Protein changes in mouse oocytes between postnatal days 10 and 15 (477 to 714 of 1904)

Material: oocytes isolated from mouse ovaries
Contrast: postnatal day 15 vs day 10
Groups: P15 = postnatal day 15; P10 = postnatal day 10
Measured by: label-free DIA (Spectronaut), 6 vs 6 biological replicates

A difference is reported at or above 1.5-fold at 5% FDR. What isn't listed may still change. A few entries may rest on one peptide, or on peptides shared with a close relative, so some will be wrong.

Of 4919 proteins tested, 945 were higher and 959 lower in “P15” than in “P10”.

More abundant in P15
Integrator complex subunit 13 (IntS13): 3.1-fold, 3/3 agree; Sorting nexin-11 (Snx11): 3.1-fold, 6/6 agree; Translation machinery-associated protein 7 (Tma7): 3.1-fold, 6/6 agree; Fascin (Fscn1): 3-fold, 6/6 agree; Small kinetochore-associated protein (Knstrn): 3-fold, 6/6 agree; Prominin-1 (Prom1): 3-fold, 3/3 agree; RIKEN cDNA 0610012G03 gene (0610012G03Rik): 3-fold, 6/6 agree; Protein diaphanous homolog 1 (Diaph1): 3-fold, 6/6 agree; Apolipoprotein E (Apoe): 3-fold, 6/6 agree.
Tetraspanin-6 (Tspan6): 3-fold, 6/6 agree; DNA-directed RNA polymerase II subunit RPB4 (Polr2d): 3-fold, 6/6 agree; Peroxisomal membrane protein PEX13 (Pex13): 3-fold, 6/6 agree; Ras-related GTP-binding protein A (Rraga): 3-fold, 6/6 agree; Phosphatidate phosphatase LPIN2 (Lpin2): 3-fold, 6/6 agree; E3 ubiquitin-protein ligase RNF130 (Rnf130): 3-fold, 5/5 agree; UV radiation resistance-associated protein (Uvrag): 3-fold, 6/6 agree; N-acetylated-alpha-linked acidic dipeptidase 2 (Naalad2): 2.9-fold, 5/6 agree; NACHT, LRR and PYD domains-containing protein 4B (Nlrp4b): 2.9-fold, 6/6 agree.
Unconventional myosin-Ic (Myo1c): 2.9-fold, 6/6 agree; Legumain (Lgmn): 2.9-fold, 2/2 agree; Inactive 2'-5' oligoadenylate synthetase 1C (Oas1c): 2.9-fold, 6/6 agree; Protein OS-9 (Os9): 2.9-fold, 6/6 agree; Unconventional myosin-XVIIIa (Myo18a): 2.9-fold, 6/6 agree; Importin-9 (Ipo9): 2.9-fold, 6/6 agree; Proteasome inhibitor PI31 subunit (Psmf1): 2.9-fold, 6/6 agree; Unconventional myosin-Ie (Myo1e): 2.9-fold, 6/6 agree; Insulin-like growth factor 1 receptor (Igf1r): 2.9-fold, 6/6 agree.
Beta-2-syntrophin (Sntb2): 2.9-fold, 6/6 agree; E3 ubiquitin-protein ligase BRE1A (Rnf20): 2.9-fold, 5/5 agree; RIKEN cDNA 2310061I04 gene (2310061I04Rik): 2.9-fold, 6/6 agree; NAD-dependent protein deacylase sirtuin-5, mitochondrial (Sirt5): 2.9-fold, 6/6 agree; Gamma-tubulin complex component 5 (Tubgcp5): 2.9-fold, 5/5 agree; Lymphoid enhancer-binding factor 1 (Lef1): 2.8-fold, 4/4 agree; RNA-binding protein 38 (Rbm38): 2.8-fold, 6/6 agree; CD151 antigen (Cd151): 2.8-fold, 6/6 agree; Kinesin-like protein KIF3B (Kif3b): 2.8-fold, 6/6 agree.
Egl nine homolog 1 (Egln1): 2.8-fold, 6/6 agree; WD repeat-containing protein 46 (Wdr46): 2.8-fold, 4/4 agree; Ras-related protein Rab-7a (Rab7a): 2.8-fold, 6/6 agree; Ras-related protein Rab-39B (Rab39b): 2.8-fold, 4/4 agree; Translation factor Guf1, mitochondrial (Guf1): 2.8-fold, 5/6 agree; Vesicle-fusing ATPase (Nsf): 2.8-fold, 6/6 agree; Mediator of RNA polymerase II transcription subunit 26 (Med26): 2.7-fold, 3/3 agree; Zinc finger CCCH-type antiviral protein 1-like (Zc3hav1l): 2.7-fold, 2/2 agree; Aldo-keto reductase family 1, member B10 (aldose reductase) (Akr1b10): 2.7-fold, 6/6 agree.
F-box and WD-40 domain protein 27 (Fbxw27): 2.7-fold, 6/6 agree; Kinesin-like protein KIF23 (Kif23): 2.7-fold, 5/6 agree; Inositol 1,4,5-trisphosphate-gated calcium channel ITPR1 (Itpr1): 2.7-fold, 6/6 agree; Protein FAM210A (Fam210a): 2.7-fold, 4/5 agree; Alpha-defensin 29 (Defa29): 2.7-fold, 5/5 agree; Nucleoredoxin (Nxn): 2.7-fold, 6/6 agree; NPC intracellular cholesterol transporter 1 (Npc1): 2.7-fold, 6/6 agree; Peroxisomal acyl-coenzyme A oxidase 3 (Acox3): 2.7-fold, 6/6 agree; Methionine adenosyltransferase 2 subunit beta (Mat2b): 2.7-fold, 6/6 agree.
Ectopic P granules protein 5 homolog (Epg5): 2.7-fold, 4/4 agree; LIM and senescent cell antigen-like-containing domain protein 1 (Lims1): 2.7-fold, 3/3 agree; Y+L amino acid transporter 2 (Slc7a6): 2.7-fold, 6/6 agree; Tumor protein p63-regulated gene 1-like protein (Tprg1l): 2.7-fold, 6/6 agree; SKA complex subunit 3 (Ska3): 2.7-fold, 6/6 agree; Stomatin (Stom): 2.7-fold, 6/6 agree; Membrane progestin receptor delta (Paqr6): 2.6-fold, 5/5 agree; SH3 domain-containing kinase-binding protein 1 (Sh3kbp1): 2.6-fold, 6/6 agree; DDB1- and CUL4-associated factor 11 (Dcaf11): 2.6-fold, 6/6 agree.
KH homology domain-containing protein 1C (Khdc1c): 2.6-fold, 6/6 agree; Proteolipid protein 2 (Plp2): 2.6-fold, 5/5 agree; Histone chaperone ASF1A (Asf1a): 2.6-fold, 6/6 agree; F-box and WD-40 domain protein 16 (Fbxw16): 2.6-fold, 6/6 agree; Mitochondrial import inner membrane translocase subunit TIM16 (Pam16): 2.6-fold, 6/6 agree; CDP-diacylglycerol--glycerol-3-phosphate 3-phosphatidyltransferase, mitochondrial (Pgs1): 2.6-fold, 6/6 agree; Syntenin-2 (Sdcbp2): 2.6-fold, 6/6 agree; Kynurenine formamidase (Afmid): 2.6-fold, 3/3 agree; Rabphilin-3A (Rph3a): 2.6-fold, 5/5 agree.
Inositol oxygenase (Miox): 2.6-fold, 6/6 agree; Protein disulfide isomerase Creld2 (Creld2): 2.6-fold, 6/6 agree; TBC1 domain family member 1 (Tbc1d1): 2.6-fold, 6/6 agree; Large ribosomal subunit protein mL49 (Mrpl49): 2.6-fold, 2/2 agree; Axin interactor, dorsalization-associated protein (Aida): 2.6-fold, 6/6 agree; Rhophilin-2 (Rhpn2): 2.6-fold, 6/6 agree; Calponin-3 (Cnn3): 2.6-fold, 6/6 agree; Elongin-C (Eloc): 2.6-fold, 6/6 agree; G2/mitotic-specific cyclin-B2 (Ccnb2): 2.6-fold, 5/5 agree.
Protein N-lysine methyltransferase METTL21D (Vcpkmt): 2.6-fold, 6/6 agree; Squalene synthase (Fdft1): 2.5-fold, 6/6 agree; AU015836 protein (AU015836): 2.5-fold, 6/6 agree; F-box and WD-40 domain protein 14 (Fbxw14): 2.5-fold, 6/6 agree; Ribosomal protein S6 kinase beta-1 (Rps6kb1): 2.5-fold, 4/4 agree; Expressed sequence C85627 (Fbxw18): 2.5-fold, 6/6 agree; Pituitary tumor-transforming gene 1 protein-interacting protein (Pttg1ip): 2.5-fold, 6/6 agree; AN1-type zinc finger protein 3 (Zfand3): 2.5-fold, 4/4 agree; Peroxisomal targeting signal 2 receptor (Pex7): 2.5-fold, 4/4 agree.
Ubiquitin-specific peptidase 35 (Usp35): 2.5-fold, 5/5 agree; NACHT, LRR and PYD domains-containing protein 9B (Nlrp9b): 2.5-fold, 6/6 agree; Protein crumbs homolog 3 (Crb3): 2.5-fold, 3/3 agree; Sideroflexin-5 (Sfxn5): 2.5-fold, 6/6 agree; 3'-5' exoribonuclease HELZ2 (Helz2): 2.5-fold, 5/5 agree; WD repeat-containing protein 20 (Wdr20): 2.5-fold, 4/4 agree; Ras-related protein Rab-32 (Rab32): 2.5-fold, 6/6 agree; CD164 sialomucin-like 2 protein (Cd164l2): 2.5-fold, 6/6 agree; Regulatory solute carrier protein family 1 member 1 (Rsc1a1): 2.5-fold, 6/6 agree.
Separin (Espl1): 2.5-fold, 6/6 agree; Presenilin-associated rhomboid-like protein, mitochondrial (Parl): 2.5-fold, 6/6 agree; von Willebrand factor D and EGF domain-containing protein (Vwde): 2.5-fold, 3/3 agree; Ubiquitin carboxyl-terminal hydrolase 38 (Usp38): 2.5-fold, 4/4 agree; Intersectin-1 (Itsn1): 2.5-fold, 6/6 agree; Vacuolar ATPase assembly protein VMA22 (Vma22): 2.5-fold, 6/6 agree; RAC-beta serine/threonine-protein kinase (Akt2): 2.4-fold, 2/2 agree; RUN and FYVE domain-containing protein 2 (Rufy2): 2.4-fold, 6/6 agree; Phosphatase and actin regulator (Phactr2): 2.4-fold, 6/6 agree.
Large neutral amino acids transporter small subunit 1 (Slc7a5): 2.4-fold, 6/6 agree; Cysteine-rich protein 2 (Crip2): 2.4-fold, 6/6 agree; F-box and WD-40 domain protein 24 (Fbxw24): 2.4-fold, 6/6 agree; Malignant T-cell-amplified sequence 1 (Mcts1): 2.4-fold, 6/6 agree; Ubiquitin-associated domain-containing protein 2 (Ubac2): 2.4-fold, 4/4 agree; E3 ubiquitin-protein ligase MGRN1 (Mgrn1): 2.4-fold, 6/6 agree; HIRA-interacting protein 3 (Hirip3): 2.4-fold, 5/5 agree; Peptidyl-prolyl cis-trans isomerase (Ppih): 2.4-fold, 6/6 agree; Mitochondrial import inner membrane translocase subunit TIM14 (Dnajc19): 2.4-fold, 6/6 agree.
Ubiquitin-conjugating enzyme E2 Q2 (Ube2q2): 2.4-fold, 5/5 agree; Ras-related protein Ral-A (Rala): 2.4-fold, 6/6 agree.

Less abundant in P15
RNA-binding protein 44 (Rbm44): 3-fold, 6/6 agree; CLIP-associating protein 2 (Clasp2): 3-fold, 6/6 agree; YTH domain-containing family protein 1 (Ythdf1): 3-fold, 6/6 agree; U4/U6.U5 tri-snRNP-associated protein 1 (Sart1): 3-fold, 6/6 agree; Maestro heat-like repeat-containing protein family member 1 (Mroh1): 3-fold, 3/3 agree; Serine/arginine-rich splicing factor 10 (Srsf10): 3-fold, 6/6 agree; N-terminal kinase-like protein (Scyl1): 3-fold, 6/6 agree; RNA-binding protein 45 (Rbm45): 3-fold, 3/3 agree; Intraflagellar transport protein 74 homolog (Ift74): 3-fold, 5/5 agree; Glutathione S-transferase Mu 1 (Gstm1): 3-fold, 6/6 agree; Amidophosphoribosyltransferase (Ppat): 2.9-fold, 6/6 agree; Mediator of DNA damage checkpoint protein 1 (Mdc1): 2.9-fold, 6/6 agree; Transmembrane protein with metallophosphoesterase domain (Tmppe): 2.9-fold, 6/6 agree; cAMP-dependent protein kinase catalytic subunit alpha (Prkaca): 2.9-fold, 6/6 agree; Large ribosomal subunit protein bL21m (Mrpl21): 2.9-fold, 6/6 agree; RNA-binding protein EWS (Ewsr1): 2.9-fold, 6/6 agree; Creatine kinase U-type, mitochondrial (Ckmt1/Ckmt2): 2.9-fold, 5/6 agree; Galectin-like protein 2 (Lgalsl2): 2.9-fold, 6/6 agree; Tripartite motif-containing protein 3 (Trim3): 2.9-fold, 3/3 agree; Leucine-rich repeat flightless-interacting protein 1 (Lrrfip1): 2.9-fold, 6/6 agree; Actin-binding protein WASF1 (Wasf1): 2.9-fold, 5/5 agree; Centrosomal protein of 85 kDa (Cep85): 2.9-fold, 6/6 agree; Treacle protein (Tcof1): 2.9-fold, 5/5 agree; Large ribosomal subunit protein mL39 (Mrpl39): 2.9-fold, 6/6 agree.
Sortilin-related receptor (Sorl1): 2.9-fold, 5/5 agree; Solute carrier family 12 member 2 (Slc12a2): 2.9-fold, 6/6 agree; Nuclear cap-binding protein subunit 1 (Ncbp1): 2.9-fold, 5/5 agree; ELAV-like protein 3 (Elavl3): 2.8-fold, 5/5 agree; G kinase-anchoring protein 1 (Gkap1): 2.8-fold, 6/6 agree; ATP-dependent RNA helicase DDX42 (Ddx42): 2.8-fold, 6/6 agree; Bcl-2-associated transcription factor 1 (Bclaf1): 2.8-fold, 6/6 agree; Kelch-like protein 22 (Klhl22): 2.8-fold, 6/6 agree; Signal peptidase complex catalytic subunit SEC11C (Sec11c): 2.8-fold, 6/6 agree; Myocardin-related transcription factor A (Mrtfa): 2.8-fold, 6/6 agree; Protein Daple (Ccdc88c): 2.8-fold, 6/6 agree; U1 small nuclear ribonucleoprotein A (Snrpa): 2.8-fold, 6/6 agree; Nucleophosmin (Npm1): 2.8-fold, 6/6 agree; Coordinator of PRMT5 and differentiation stimulator (Coprs): 2.8-fold, 6/6 agree; Protein SET (Set): 2.8-fold, 6/6 agree; YTH domain-containing family protein 2 (Ythdf2): 2.8-fold, 6/6 agree; RIKEN cDNA 1110065P20 gene (1110065P20Rik): 2.8-fold, 6/6 agree; Adenylyltransferase and sulfurtransferase MOCS3 (Mocs3): 2.8-fold, 6/6 agree; Eukaryotic translation initiation factor 4E-binding protein 1 (Eif4ebp1): 2.8-fold, 5/5 agree; Steroid receptor RNA activator 1 (Sra1): 2.8-fold, 6/6 agree; RNA-binding protein 25 (Rbm25): 2.8-fold, 6/6 agree; 3'-5' RNA helicase YTHDC2 (Ythdc2): 2.8-fold, 5/6 agree; Nucleolar RNA helicase 2 (Ddx21): 2.8-fold, 3/3 agree; Caprin-1 (Caprin1): 2.7-fold, 6/6 agree.
Ran-binding protein 9 (Ranbp9): 2.7-fold, 6/6 agree; Sal-like protein 4 (Sall4): 2.7-fold, 6/6 agree; Abl interactor 2 (Abi2): 2.7-fold, 6/6 agree; Large ribosomal subunit protein mL53 (Mrpl53): 2.7-fold, 6/6 agree; F-box/LRR-repeat protein 15 (Fbxl15): 2.7-fold, 5/6 agree; Protein Abitram (Abitram): 2.7-fold, 5/5 agree; Inactive peptidyl-prolyl cis-trans isomerase FKBP6 (Fkbp6): 2.7-fold, 5/5 agree; Programmed cell death protein 4 (Pdcd4): 2.7-fold, 6/6 agree; Actin-histidine N-methyltransferase (Setd3): 2.7-fold, 6/6 agree; Calpastatin (Cast): 2.7-fold, 6/6 agree; RNA-binding protein 8A (Rbm8a): 2.7-fold, 6/6 agree; Small ribosomal subunit protein bS21m (Mrps21): 2.7-fold, 6/6 agree; BolA-like protein 1 (Bola1): 2.7-fold, 6/6 agree; Reticulon-4 (Rtn4): 2.7-fold, 6/6 agree; C-terminal-binding protein 1 (Ctbp1): 2.7-fold, 6/6 agree; Large ribosomal subunit protein uL16m (Mrpl16): 2.7-fold, 5/5 agree; Ran-binding protein 10 (Ranbp10): 2.7-fold, 5/5 agree; La-related protein 1 (Larp1): 2.7-fold, 6/6 agree; ATP-dependent RNA helicase DDX3Y (Ddx3y): 2.7-fold, 2/2 agree; Probable 28S rRNA (cytosine-C(5))-methyltransferase (Nop2): 2.7-fold, 6/6 agree; Rab5 GDP/GTP exchange factor (Rabgef1): 2.7-fold, 4/4 agree; Heterogeneous nuclear ribonucleoprotein H (Hnrnph1): 2.7-fold, 6/6 agree; SWI/SNF-related matrix-associated actin-dependent regulator of chromatin subfamily E member 1 (Smarce1): 2.7-fold, 6/6 agree; High mobility group protein B1 (Hmgb1): 2.7-fold, 6/6 agree.
Polyadenylate-binding protein 2 (Pabpn1): 2.6-fold, 6/6 agree; Ubiquitin-conjugating enzyme E2 C (Ube2c): 2.6-fold, 6/6 agree; THO complex subunit 4 (Alyref): 2.6-fold, 6/6 agree; DNA-directed RNA polymerases I and III subunit RPAC1 (Polr1c): 2.6-fold, 6/6 agree; Ataxin-2-like protein (Atxn2l): 2.6-fold, 6/6 agree; DNA-directed RNA polymerases I, II, and III subunit RPABC3 (Polr2h): 2.6-fold, 4/4 agree; Heterogeneous nuclear ribonucleoproteins C1/C2 (Hnrnpc): 2.6-fold, 6/6 agree; Splicing factor 45 (Rbm17): 2.6-fold, 6/6 agree; Very long chain fatty acid elongase 1 (Elovl1): 2.6-fold, 6/6 agree; Splicing factor 1 (Sf1): 2.6-fold, 6/6 agree; Cellular retinoic acid-binding protein 1 (Crabp1): 2.6-fold, 6/6 agree; Transformer-2 protein homolog alpha (Tra2a): 2.6-fold, 6/6 agree; Large ribosomal subunit protein uL1m (Mrpl1): 2.6-fold, 6/6 agree; 182 kDa tankyrase-1-binding protein (Tnks1bp1): 2.6-fold, 6/6 agree; ATP-dependent RNA helicase DHX29 (Dhx29): 2.6-fold, 6/6 agree; Zinc finger C2HC domain-containing protein 1A (Zc2hc1a): 2.6-fold, 6/6 agree; Large ribosomal subunit protein mL40 (Mrpl40): 2.6-fold, 5/5 agree; EMAP-like protein 4 (Eml4): 2.6-fold, 6/6 agree; Vacuolar protein-sorting-associated protein 25 (Vps25): 2.6-fold, 4/5 agree; Nesprin-2 (Syne2): 2.6-fold, 6/6 agree; Cholesterol 24-hydroxylase (Cyp46a1): 2.6-fold, 6/6 agree; Chromodomain-helicase-DNA-binding protein 7 (Chd7): 2.6-fold, 5/5 agree; Lysophospholipase-like protein 1 (Lyplal1): 2.6-fold, 6/6 agree; E3 ubiquitin-protein ligase RMND5A (Rmnd5a): 2.6-fold, 6/6 agree.
1-phosphatidylinositol 4,5-bisphosphate phosphodiesterase gamma-1 (Plcg1): 2.6-fold, 6/6 agree; SWI/SNF complex subunit SMARCC1 (Smarcc1): 2.6-fold, 6/6 agree; Heterogeneous nuclear ribonucleoproteins A2/B1 (Hnrnpa2b1): 2.6-fold, 6/6 agree; Rab11 family-interacting protein 1 (Rab11fip1): 2.5-fold, 6/6 agree; TBC1 domain family member 8 (Tbc1d8): 2.5-fold, 6/6 agree; Ferrochelatase, mitochondrial (Fech): 2.5-fold, 6/6 agree; RNA-binding protein FUS (Fus): 2.5-fold, 6/6 agree; Small ribosomal subunit protein eS10 (Rps10): 2.5-fold, 6/6 agree; Deubiquitinase OTUD6B (Otud6b): 2.5-fold, 6/6 agree; Secretory carrier-associated membrane protein 1 (Scamp1): 2.5-fold, 6/6 agree; Lon protease homolog 2, peroxisomal (Lonp2): 2.5-fold, 6/6 agree; Probable ATP-dependent RNA helicase DDX20 (Ddx20): 2.5-fold, 6/6 agree; THUMP domain-containing protein 1 (Thumpd1): 2.5-fold, 5/5 agree; Coilin (Coil): 2.5-fold, 6/6 agree; Glycylpeptide N-tetradecanoyltransferase 2 (Nmt2): 2.5-fold, 6/6 agree; Centriole and centriolar satellite protein OFD1 (Ofd1): 2.5-fold, 6/6 agree; Cleavage and polyadenylation specificity factor subunit 5 (Nudt21): 2.5-fold, 6/6 agree; Bystin (Bysl): 2.5-fold, 2/2 agree; Ubiquitin-protein ligase E3C (Ube3c): 2.5-fold, 5/5 agree; Large ribosomal subunit protein uL18m (Mrpl18): 2.5-fold, 6/6 agree; IQ calmodulin-binding motif-containing protein 1 (Iqcb1): 2.5-fold, 6/6 agree; Core histone macro-H2A.1 (Macroh2a1): 2.5-fold, 6/6 agree; Splicing factor U2AF 65 kDa subunit (U2af2): 2.5-fold, 6/6 agree.